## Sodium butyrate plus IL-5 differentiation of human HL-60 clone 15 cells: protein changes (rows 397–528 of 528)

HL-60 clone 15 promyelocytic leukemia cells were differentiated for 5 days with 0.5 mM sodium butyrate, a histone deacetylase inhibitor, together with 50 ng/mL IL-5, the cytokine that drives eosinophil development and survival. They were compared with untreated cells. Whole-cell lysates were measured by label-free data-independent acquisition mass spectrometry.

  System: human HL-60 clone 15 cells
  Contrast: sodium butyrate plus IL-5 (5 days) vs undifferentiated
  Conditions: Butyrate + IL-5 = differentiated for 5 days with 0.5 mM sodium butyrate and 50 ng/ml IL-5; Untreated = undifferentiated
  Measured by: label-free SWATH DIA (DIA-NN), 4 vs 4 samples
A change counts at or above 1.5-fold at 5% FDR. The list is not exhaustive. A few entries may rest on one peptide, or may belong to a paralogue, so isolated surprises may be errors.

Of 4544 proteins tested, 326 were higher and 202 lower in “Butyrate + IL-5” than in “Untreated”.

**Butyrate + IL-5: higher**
CPPED1 (Serine/threonine-protein phosphatase CPPED1): 1.7×, 4/4 agree, q=0.02; HSPA4L/HSPA4/HSPH1 (Heat shock 70 kDa protein 4L): 1.7×, 4/4 agree, q=0.05; GPX1 (Glutathione peroxidase 1): 1.7×, 4/4 agree, q=0.007; HSD17B4 (Peroxisomal multifunctional enzyme type 2): 1.7×, 4/4 agree, q=0.002; TWF2 (Twinfilin-2): 1.7×, 4/4 agree, q=0.002; ACOT9 (Acyl-coenzyme A thioesterase 9, mitochondrial): 1.7×, 4/4 agree, q=0.01; MAP7D1 (MAP7 domain-containing protein 1): 1.7×, 4/4 agree, q=0.04; PTEN (Phosphatidylinositol 3,4,5-trisphosphate 3-phosphatase and dual-specificity protein phosphatase PTEN): 1.7×, 4/4 agree, q=0.03; WBP2 (WW domain-binding protein 2): 1.7×, 4/4 agree, q=0.009; MBOAT7 (Membrane-bound acylglycerophosphatidylinositol O-acyltransferase MBOAT7): 1.7×, 4/4 agree, q=0.01; ATP6V0A1 (V-type proton ATPase 116 kDa subunit a 1): 1.7×, 4/4 agree, q=0.01; ASRGL1 (Isoaspartyl peptidase/L-asparaginase): 1.7×, 4/4 agree, q=0.02; SUN2 (SUN domain-containing protein 2): 1.7×, 4/4 agree, q=0.006; UGP2 (UTP--glucose-1-phosphate uridylyltransferase): 1.7×, 4/4 agree, q=0.01; PFDN4 (Prefoldin subunit 4): 1.7×, 4/4 agree, q=0.05; VAPB/VAPA (Vesicle-associated membrane protein-associated protein B/C): 1.7×, 4/4 agree, q=0.003; QPRT (Nicotinate-nucleotide pyrophosphorylase [carboxylating]): 1.7×, 4/4 agree, q=0.01; BABAM1 (BRISC and BRCA1-A complex member 1): 1.7×, 4/4 agree, q=0.007.
SUMO1 (Small ubiquitin-related modifier 1): 1.7×, 4/4 agree, q=0.02; CDC42 (Cell division control protein 42 homolog): 1.7×, 4/4 agree, q=0.002; ALS2 (Alsin): 1.7×, 4/4 agree, q=0.04; H2AC21 (Histone H2A type 2-B): 1.7×, 4/4 agree, q=0.006; LASP1 (LIM and SH3 domain protein 1): 1.7×, 4/4 agree, q=0.02; PRKCH/PRKCE (Protein kinase C eta type): 1.7×, 2/2 agree, q=0.03; ACO1 (Cytoplasmic aconitate hydratase): 1.7×, 4/4 agree, q=0.02; MT-CO2 (Cytochrome c oxidase subunit 2): 1.7×, 4/4 agree, q=0.008; NIPSNAP1 (Protein NipSnap homolog 1): 1.7×, 4/4 agree, q=0.003; PDE6D (Retinal rod rhodopsin-sensitive cGMP 3',5'-cyclic phosphodiesterase subunit delta): 1.7×, 4/4 agree, q=0.03; MBD2 (Methyl-CpG-binding domain protein 2): 1.7×, 4/4 agree, q=0.009; TRIP10 (Cdc42-interacting protein 4): 1.7×, 3/3 agree, q=0.04; S100A4 (Protein S100-A4): 1.7×, 4/4 agree, q=0.009; ANKRD44 (Serine/threonine-protein phosphatase 6 regulatory ankyrin repeat subunit B): 1.7×, 4/4 agree, q=0.02; STAT5A/STAT5B (Signal transducer and activator of transcription 5A): 1.7×, 4/4 agree, q=0.01; IL18 (Interleukin-18): 1.7×, 4/4 agree, q=0.02; SKIC2 (Superkiller complex protein 2): 1.7×, 4/4 agree, q=0.05; CSTB (Cystatin-B): 1.7×, 4/4 agree, q=0.003.
RAP1BL (Ras-related protein Rap-1b-like protein): 1.7×, 2/2 agree, q=0.04; APOBR (Apolipoprotein B receptor): 1.7×, 4/4 agree, q=0.01; MYH9 (Myosin-9): 1.6×, 4/4 agree, q=0.006; FHL3 (Four and a half LIM domains protein 3): 1.6×, 4/4 agree, q=0.008; ATP6V1D (V-type proton ATPase subunit D): 1.6×, 4/4 agree, q=0.007; MOB4 (MOB-like protein phocein): 1.6×, 4/4 agree, q=0.02; APAF1 (Apoptotic protease-activating factor 1): 1.6×, 4/4 agree, q=0.03; SUB1 (Activated RNA polymerase II transcriptional coactivator p15): 1.6×, 4/4 agree, q=0.003; CPD (Carboxypeptidase D): 1.6×, 4/4 agree, q=0.02; ITGAL (Integrin alpha-L): 1.6×, 4/4 agree, q=0.009; CD44 (CD44 antigen): 1.6×, 4/4 agree, q=0.02; BIN2 (Bridging integrator 2): 1.6×, 4/4 agree, q=0.04; MPP1 (55 kDa erythrocyte membrane protein): 1.6×, 4/4 agree, q=0.02; LTA4H (Leukotriene A-4 hydrolase): 1.6×, 4/4 agree, q=0.003; KRAS (GTPase KRas): 1.6×, 4/4 agree, q=0.04; CAP1 (Adenylyl cyclase-associated protein 1): 1.6×, 4/4 agree, q=0.01; PLIN3 (Perilipin-3): 1.6×, 4/4 agree, q=0.004; NAMPT (Nicotinamide phosphoribosyltransferase): 1.6×, 4/4 agree, q=0.02.
COX20 (Cytochrome c oxidase assembly protein COX20, mitochondrial): 1.6×, 4/4 agree, q=0.04; ARSA (Arylsulfatase A): 1.6×, 4/4 agree, q=0.04; GLIPR2 (Golgi-associated plant pathogenesis-related protein 1): 1.6×, 4/4 agree, q=0.003; PCMT1 (Protein-L-isoaspartate(D-aspartate) O-methyltransferase): 1.6×, 4/4 agree, q=0.003; SH3GLB1 (Endophilin-B1): 1.6×, 4/4 agree, q=0.03; TMX4 (Thioredoxin-related transmembrane protein 4): 1.6×, 4/4 agree, q=0.02; CIRBP (Cold-inducible RNA-binding protein): 1.6×, 4/4 agree, q=0.009; RASAL3 (RAS protein activator like-3): 1.6×, 4/4 agree, q=0.01; PTPN1 (Tyrosine-protein phosphatase non-receptor type 1): 1.6×, 4/4 agree, q=0.003; ELF1 (ETS-related transcription factor Elf-1): 1.6×, 4/4 agree, q=0.02; ARHGAP30 (Rho GTPase-activating protein 30): 1.6×, 4/4 agree, q=0.04; SFXN3 (Sideroflexin-3): 1.6×, 4/4 agree, q=0.006; CTSC (Dipeptidyl peptidase 1): 1.6×, 4/4 agree, q=0.02; HEXB (Beta-hexosaminidase subunit beta): 1.6×, 4/4 agree, q=0.03; ATP6V1A (V-type proton ATPase catalytic subunit A): 1.6×, 4/4 agree, q=0.004; ARRB1 (Beta-arrestin-1): 1.6×, 4/4 agree, q=0.01; COTL1 (Coactosin-like protein): 1.6×, 4/4 agree, q=0.006; ARL6IP5 (PRA1 family protein 3): 1.6×, 4/4 agree, q=0.02.
GMFG (Glia maturation factor gamma): 1.6×, 4/4 agree, q=0.008; GNS (N-acetylglucosamine-6-sulfatase): 1.6×, 4/4 agree, q=0.009; TPP1 (Tripeptidyl-peptidase 1): 1.6×, 4/4 agree, q=0.01; PKM (Pyruvate kinase PKM): 1.6×, 4/4 agree, q=0.007; PRKAR1A (cAMP-dependent protein kinase type I-alpha regulatory subunit): 1.6×, 4/4 agree, q=0.006; PDCL3 (Phosducin-like protein 3): 1.6×, 4/4 agree, q=0.03; CTSD (Cathepsin D): 1.6×, 4/4 agree, q=0.003; HMGA1 (High mobility group protein HMG-I/HMG-Y): 1.6×, 4/4 agree, q=0.01; RNASE2 (Non-secretory ribonuclease): 1.6×, 4/4 agree, q=0.002; VASP (Vasodilator-stimulated phosphoprotein): 1.6×, 4/4 agree, q=0.008; RHOA (Transforming protein RhoA): 1.6×, 4/4 agree, q=0.002; ARF4/ARF1/ARF5 (ADP-ribosylation factor 4): 1.6×, 4/4 agree, q=0.009; PFKP (ATP-dependent 6-phosphofructokinase, platelet type): 1.6×, 4/4 agree, q=0.02; RAB11FIP1 (Rab11 family-interacting protein 1): 1.6×, 4/4 agree, q=0.01; ATP6V1H (V-type proton ATPase subunit H): 1.6×, 4/4 agree, q=0.02; CRYZ (Quinone oxidoreductase): 1.6×, 4/4 agree, q=0.004; GSR (Glutathione reductase, mitochondrial): 1.6×, 4/4 agree, q=0.02; PYGB (Glycogen phosphorylase, brain form): 1.6×, 4/4 agree, q=0.008.
BRD3 (Bromodomain-containing protein 3): 1.6×, 4/4 agree, q=0.05; BTK (Tyrosine-protein kinase BTK): 1.6×, 4/4 agree, q=0.04; RPL28 (Large ribosomal subunit protein eL28): 1.6×, 4/4 agree, q=0.02; NIT1 (Deaminated glutathione amidase): 1.6×, 4/4 agree, q=0.03; MSN (Moesin): 1.6×, 4/4 agree, q=0.009; NHP2 (H/ACA ribonucleoprotein complex subunit 2): 1.5×, 4/4 agree, q=0.01; PPM1F (Protein phosphatase 1F): 1.5×, 4/4 agree, q=0.02; HEXIM1 (Protein HEXIM1): 1.5×, 4/4 agree, q=0.02; OSBPL9 (Oxysterol-binding protein-related protein 9): 1.5×, 4/4 agree, q=0.02; H2AC4/H2AZ1/H2AC20/… (Histone H2A type 1-B/E): 1.5×, 4/4 agree, q=0.005; BABAM2 (BRISC and BRCA1-A complex member 2): 1.5×, 4/4 agree, q=0.009; PCYT1A (Choline-phosphate cytidylyltransferase A): 1.5×, 4/4 agree, q=0.02; RAB8A/RAB8B (Ras-related protein Rab-8A): 1.5×, 4/4 agree, q=0.003; PRKCA (Protein kinase C alpha type): 1.5×, 4/4 agree, q=0.04; BASP1 (Brain acid soluble protein 1): 1.5×, 4/4 agree, q=0.01; CBR1 (Carbonyl reductase [NADPH] 1): 1.5×, 4/4 agree, q=0.005; SRI (Sorcin): 1.5×, 4/4 agree, q=0.007; SQSTM1 (Sequestosome-1): 1.5×, 4/4 agree, q=0.02.
YWHAZ (14-3-3 protein zeta/delta): 1.5×, 4/4 agree, q=0.008; SEC24C (Protein transport protein Sec24C): 1.5×, 4/4 agree, q=0.008; LPCAT2 (Lysophosphatidylcholine acyltransferase 2): 1.5×, 4/4 agree, q=0.003; TUBA4B (Tubulin-like protein alpha-4B): 1.5×, 4/4 agree, q=0.007; ARL3 (ADP-ribosylation factor-like protein 3): 1.5×, 4/4 agree, q=0.007; RIN3 (Ras and Rab interactor 3): 1.5×, 4/4 agree, q=0.03; IL1RAP (Interleukin-1 receptor accessory protein): 1.5×, 4/4 agree, q=0.01; CISD1 (CDGSH iron-sulfur domain-containing protein 1): 1.5×, 4/4 agree, q=0.03; LCP2 (Lymphocyte cytosolic protein 2): 1.5×, 4/4 agree, q=0.01; PGK1 (Phosphoglycerate kinase 1): 1.5×, 4/4 agree, q=0.02; VAPA (Vesicle-associated membrane protein-associated protein A): 1.5×, 4/4 agree, q=0.01; NDRG3 (Protein NDRG3): 1.5×, 4/4 agree, q=0.04; PEPD (Xaa-Pro dipeptidase): 1.5×, 4/4 agree, q=0.02.

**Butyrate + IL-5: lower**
EIF4A1/EIF4A2 (Eukaryotic initiation factor 4A-I): 1.5×, 4/4 agree, q=0.003; ECPAS (Proteasome adapter and scaffold protein ECM29): 1.5×, 4/4 agree, q=0.01; CDC16 (Cell division cycle protein 16 homolog): 1.5×, 4/4 agree, q=0.05; PABPC4 (Polyadenylate-binding protein 4): 1.5×, 4/4 agree, q=0.01; TBL3 (Transducin beta-like protein 3): 1.5×, 4/4 agree, q=0.04; EXOSC9 (Exosome complex component RRP45): 1.5×, 4/4 agree, q=0.02; PRPF38A (Pre-mRNA-splicing factor 38A): 1.5×, 4/4 agree, q=0.02; POLR1D (DNA-directed RNA polymerases I and III subunit RPAC2): 1.5×, 4/4 agree, q=0.01; EBNA1BP2 (Probable rRNA-processing protein EBP2): 1.5×, 4/4 agree, q=0.01; MPO (Myeloperoxidase): 1.5×, 4/4 agree, q=0.003; PSMG2 (Proteasome assembly chaperone 2): 1.5×, 4/4 agree, q=0.03.